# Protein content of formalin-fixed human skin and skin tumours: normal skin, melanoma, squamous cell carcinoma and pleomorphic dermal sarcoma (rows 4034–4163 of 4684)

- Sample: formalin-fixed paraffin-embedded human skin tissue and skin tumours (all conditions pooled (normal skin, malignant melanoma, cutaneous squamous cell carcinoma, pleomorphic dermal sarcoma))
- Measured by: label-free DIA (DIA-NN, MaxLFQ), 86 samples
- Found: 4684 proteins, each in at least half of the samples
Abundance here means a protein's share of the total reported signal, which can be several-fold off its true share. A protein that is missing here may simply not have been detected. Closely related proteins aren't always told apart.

| rank | gene | name | share (ppm) | detected in |
| --- | --- | --- | --- | --- |
| 4034 | NDUFA11 | NADH dehydrogenase [ubiquinone] 1 alpha subcomplex subunit 11 | 9.9 | 49/86 |
| 4035 | SETMAR | Histone-lysine N-methyltransferase SETMAR | 9.9 | 53/86 |
| 4036 | RIPOR1 | Rho family-interacting cell polarization regulator 1 | 9.9 | 55/86 |
| 4037 | TMED5 | Transmembrane emp24 domain-containing protein 5 | 9.9 | 50/86 |
| 4038 | TSC2 | Tuberin | 9.9 | 64/86 |
| 4039 | DAAM1 | Disheveled-associated activator of morphogenesis 1 | 9.8 | 52/86 |
| 4040 | RPS6KB2 | Ribosomal protein S6 kinase beta-2 | 9.8 | 64/86 |
| 4041 | SEPTIN5 | Septin-5 | 9.8 | 52/86 |
| 4042 | ASAP2 | Arf-GAP with SH3 domain, ANK repeat and PH domain-containing protein 2 | 9.8 | 46/86 |
| 4043 | TEP1 | Telomerase protein component 1 | 9.8 | 59/86 |
| 4044 | SDCBP2 | Syntenin-2 | 9.7 | 46/86 |
| 4045 | HCCS | Holocytochrome c-type synthase | 9.7 | 58/86 |
| 4046 | RAPH1 | Ras-associated and pleckstrin homology domains-containing protein 1 | 9.7 | 46/86 |
| 4047 | REEP3 | Receptor expression-enhancing protein 3 | 9.7 | 49/86 |
| 4048 | ZC3H13 | Zinc finger CCCH domain-containing protein 13 | 9.7 | 55/86 |
| 4049 | PEX19 | Peroxisomal biogenesis factor 19 | 9.7 | 52/86 |
| 4050 | GOLPH3 | Golgi phosphoprotein 3 | 9.7 | 76/86 |
| 4051 | APOL3 | Apolipoprotein L3 | 9.7 | 59/86 |
| 4052 | MRPL28 | Large ribosomal subunit protein bL28m | 9.7 | 50/86 |
| 4053 | OTULINL | Inactive ubiquitin thioesterase OTULINL | 9.7 | 49/86 |
| 4054 | WDR37 | WD repeat-containing protein 37 | 9.6 | 57/86 |
| 4055 | STAG1 | Cohesin subunit SA-1 | 9.6 | 61/86 |
| 4056 | PPWD1 | Peptidylprolyl isomerase domain and WD repeat-containing protein 1 | 9.6 | 46/86 |
| 4057 | ATRX | Transcriptional regulator ATRX | 9.6 | 71/86 |
| 4058 | DICER1 | Endoribonuclease Dicer | 9.6 | 63/86 |
| 4059 | RING1 | E3 ubiquitin-protein ligase RING1 | 9.6 | 57/86 |
| 4060 | OAS1 | 2'-5'-oligoadenylate synthase 1 | 9.6 | 43/86 |
| 4061 | NIPBL | Nipped-B-like protein | 9.5 | 70/86 |
| 4062 | RTF1 | RNA polymerase-associated protein RTF1 homolog | 9.5 | 43/86 |
| 4063 | NFKBIA | NF-kappa-B inhibitor alpha | 9.5 | 48/86 |
| 4064 | PRKG1 | cGMP-dependent protein kinase 1 | 9.5 | 60/86 |
| 4065 | PHIP | PH-interacting protein | 9.5 | 66/86 |
| 4066 | SNX29 | Sorting nexin-29 | 9.5 | 44/86 |
| 4067 | ALDH1L1 | Cytosolic 10-formyltetrahydrofolate dehydrogenase | 9.5 | 46/86 |
| 4068 | MMAA | Methylmalonic aciduria type A protein, mitochondrial | 9.5 | 63/86 |
| 4069 | CCDC90B | Coiled-coil domain-containing protein 90B, mitochondrial | 9.4 | 61/86 |
| 4070 | DMD | Dystrophin | 9.4 | 48/86 |
| 4071 | MBNL1 | Muscleblind-like protein 1 | 9.4 | 53/86 |
| 4072 | AP1M2 | AP-1 complex subunit mu-2 | 9.4 | 47/86 |
| 4073 | NDUFA6 | NADH dehydrogenase [ubiquinone] 1 alpha subcomplex subunit 6 | 9.4 | 63/86 |
| 4074 | SAMD1 | Sterile alpha motif domain-containing protein 1 | 9.4 | 64/86 |
| 4075 | AAK1 | AP2-associated protein kinase 1 | 9.4 | 57/86 |
| 4076 | IGF2BP3 | Insulin-like growth factor 2 mRNA-binding protein 3 | 9.3 | 51/86 |
| 4077 | NOL3 | Nucleolar protein 3 | 9.3 | 80/86 |
| 4078 | PALMD | Palmdelphin | 9.3 | 44/86 |
| 4079 | FGF2 | Fibroblast growth factor 2 | 9.3 | 47/86 |
| 4080 | RAB11FIP5 | Rab11 family-interacting protein 5 | 9.3 | 65/86 |
| 4081 | ARIH1 | E3 ubiquitin-protein ligase ARIH1 | 9.3 | 68/86 |
| 4082 | SERPINE1 | Plasminogen activator inhibitor 1 | 9.3 | 53/86 |
| 4083 | ZPR1 | Zinc finger protein ZPR1 | 9.3 | 54/86 |
| 4084 | ZZEF1 | Zinc finger ZZ-type and EF-hand domain-containing protein 1 | 9.3 | 64/86 |
| 4085 | NDUFS6 | NADH dehydrogenase [ubiquinone] iron-sulfur protein 6, mitochondrial | 9.3 | 61/86 |
| 4086 | METTL3 | N(6)-adenosine-methyltransferase catalytic subunit METTL3 | 9.3 | 56/86 |
| 4087 | RBKS | Ribokinase | 9.2 | 62/86 |
| 4088 | SMAD3 | Mothers against decapentaplegic homolog 3 | 9.2 | 51/86 |
| 4089 | PTGR2 | Prostaglandin reductase 2 | 9.2 | 54/86 |
| 4090 | ARHGAP35 | Rho GTPase-activating protein 35 | 9.2 | 56/86 |
| 4091 | GTF3C3 | General transcription factor 3C polypeptide 3 | 9.2 | 59/86 |
| 4092 | C7orf25 | UPF0415 protein C7orf25 | 9.2 | 48/86 |
| 4093 | TGFBRAP1 | Transforming growth factor-beta receptor-associated protein 1 | 9.2 | 47/86 |
| 4094 | CRLF3 | Cytokine receptor-like factor 3 | 9.2 | 62/86 |
| 4095 | FMNL3 | Formin-like protein 3 | 9.2 | 51/86 |
| 4096 | C2CD5 | C2 domain-containing protein 5 | 9.2 | 68/86 |
| 4097 | ARID1B | AT-rich interactive domain-containing protein 1B | 9.1 | 48/86 |
| 4098 | TRAPPC8 | Trafficking protein particle complex subunit 8 | 9.1 | 66/86 |
| 4099 | KDM3B | Lysine-specific demethylase 3B | 9.1 | 60/86 |
| 4100 | GMEB1 | Glucocorticoid modulatory element-binding protein 1 | 9.1 | 45/86 |
| 4101 | PRKAB1 | 5'-AMP-activated protein kinase subunit beta-1 | 9.1 | 54/86 |
| 4102 | ANKRD13A | Ankyrin repeat domain-containing protein 13A | 9.1 | 64/86 |
| 4103 | CTPS2 | CTP synthase 2 | 9.1 | 49/86 |
| 4104 | RILPL1 | RILP-like protein 1 | 9.1 | 46/86 |
| 4105 | NDUFS5 | NADH dehydrogenase [ubiquinone] iron-sulfur protein 5 | 9 | 65/86 |
| 4106 | DOCK5 | Dedicator of cytokinesis protein 5 | 9 | 47/86 |
| 4107 | STK11IP | Serine/threonine-protein kinase 11-interacting protein | 9 | 58/86 |
| 4108 | SLC39A10 | Zinc transporter ZIP10 | 9 | 48/86 |
| 4109 | DAGLB | Diacylglycerol lipase-beta | 9 | 60/86 |
| 4110 | CUX1 | Protein CASP | 9 | 55/86 |
| 4111 | GCC1 | GRIP and coiled-coil domain-containing protein 1 | 8.9 | 52/86 |
| 4112 | C17orf75 | Protein Njmu-R1 | 8.9 | 62/86 |
| 4113 | RPRD2 | Regulation of nuclear pre-mRNA domain-containing protein 2 | 8.9 | 51/86 |
| 4114 | COMMD1 | COMM domain-containing protein 1 | 8.9 | 55/86 |
| 4115 | GDE1 | Glycerophosphodiester phosphodiesterase 1 | 8.9 | 66/86 |
| 4116 | FBXO3 | F-box only protein 3 | 8.9 | 43/86 |
| 4117 | NTAN1 | Protein N-terminal asparagine amidohydrolase | 8.9 | 48/86 |
| 4118 | MTPAP | Poly(A) RNA polymerase, mitochondrial | 8.9 | 47/86 |
| 4119 | LYPD3 | Ly6/PLAUR domain-containing protein 3 | 8.9 | 55/86 |
| 4120 | IGSF3 | Immunoglobulin superfamily member 3 | 8.9 | 58/86 |
| 4121 | RFC1 | Replication factor C subunit 1 | 8.9 | 51/86 |
| 4122 | CYRIA | CYFIP-related Rac1 interactor A | 8.9 | 52/86 |
| 4123 | FUS | RNA-binding protein FUS | 8.8 | 46/86 |
| 4124 | PUM2 | Pumilio homolog 2 | 8.8 | 54/86 |
| 4125 | EDC3 | Enhancer of mRNA-decapping protein 3 | 8.8 | 55/86 |
| 4126 | ERCC3 | General transcription and DNA repair factor IIH helicase/translocase subunit XPB | 8.8 | 55/86 |
| 4127 | MMGT1 | ER membrane protein complex subunit 5 | 8.8 | 47/86 |
| 4128 | YAP1 | Transcriptional coactivator YAP1 | 8.8 | 45/86 |
| 4129 | TRIM3 | Tripartite motif-containing protein 3 | 8.8 | 47/86 |
| 4130 | STARD10 | START domain-containing protein 10 | 8.7 | 48/86 |
| 4131 | CLIC3 | Chloride intracellular channel protein 3 | 8.7 | 56/86 |
| 4132 | LRRC8C | Volume-regulated anion channel subunit LRRC8C | 8.7 | 56/86 |
| 4133 | ELP6 | Elongator complex protein 6 | 8.7 | 61/86 |
| 4134 | TCF25 | Ribosome quality control complex subunit TCF25 | 8.7 | 50/86 |
| 4135 | ALPL | Alkaline phosphatase, tissue-nonspecific isozyme | 8.7 | 50/86 |
| 4136 | TANGO2 | Transport and Golgi organization protein 2 homolog | 8.7 | 62/86 |
| 4137 | VPS13A | Intermembrane lipid transfer protein VPS13A | 8.7 | 68/86 |
| 4138 | KIF16B | Kinesin-like protein KIF16B | 8.7 | 45/86 |
| 4139 | DCTPP1 | dCTP pyrophosphatase 1 | 8.7 | 53/86 |
| 4140 | TERF2IP | Telomeric repeat-binding factor 2-interacting protein 1 | 8.7 | 47/86 |
| 4141 | PDK1 | [Pyruvate dehydrogenase (acetyl-transferring)] kinase isozyme 1, mitochondrial | 8.6 | 45/86 |
| 4142 | AFG2B | ATPase family gene 2 protein homolog B | 8.6 | 56/86 |
| 4143 | ZSWIM8 | Zinc finger SWIM domain-containing protein 8 | 8.6 | 51/86 |
| 4144 | LTV1 | Protein LTV1 homolog | 8.6 | 55/86 |
| 4145 | MTIF3 | Translation initiation factor IF-3, mitochondrial | 8.6 | 50/86 |
| 4146 | B4GALT7 | Beta-1,4-galactosyltransferase 7 | 8.6 | 57/86 |
| 4147 | FAM91A1 | Protein FAM91A1 | 8.6 | 54/86 |
| 4148 | UBXN4 | UBX domain-containing protein 4 | 8.6 | 56/86 |
| 4149 | FGD4 | FYVE, RhoGEF and PH domain-containing protein 4 | 8.6 | 58/86 |
| 4150 | QTRT2 | Queuine tRNA-ribosyltransferase accessory subunit 2 | 8.6 | 43/86 |
| 4151 | FARP2 | FERM, ARHGEF and pleckstrin domain-containing protein 2 | 8.6 | 56/86 |
| 4152 | PAXBP1 | PAX3- and PAX7-binding protein 1 | 8.6 | 52/86 |
| 4153 | PTTG1IP | Pituitary tumor-transforming gene 1 protein-interacting protein | 8.6 | 47/86 |
| 4154 | POLR2E | DNA-directed RNA polymerases I, II, and III subunit RPABC1 | 8.5 | 48/86 |
| 4155 | DVL2 | Segment polarity protein dishevelled homolog DVL-2 | 8.5 | 69/86 |
| 4156 | CUL7 | Cullin-7 | 8.5 | 52/86 |
| 4157 | FN3K | Fructosamine-3-kinase | 8.5 | 63/86 |
| 4158 | THOC1 | THO complex subunit 1 | 8.5 | 53/86 |
| 4159 | TCAF1 | TRPM8 channel-associated factor 1 | 8.5 | 51/86 |
| 4160 | CEP170B | Centrosomal protein of 170 kDa protein B | 8.5 | 56/86 |
| 4161 | EXT2 | Exostosin-2 | 8.5 | 48/86 |
| 4162 | MRPS25 | Small ribosomal subunit protein mS25 | 8.5 | 58/86 |
| 4163 | HAX1 | HCLS1-associated protein X-1 | 8.4 | 59/86 |